== Capsaicin ==

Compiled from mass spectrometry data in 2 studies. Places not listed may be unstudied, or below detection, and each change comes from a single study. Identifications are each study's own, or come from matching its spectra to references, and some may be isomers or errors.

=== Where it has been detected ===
small intestine lumen (microbial community with Homo sapiens) [1 study]
stool (microbial community with Homo sapiens) [1 study]

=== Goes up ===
age 24 months vs birth [feces of infants and young children]: 16x (n=40)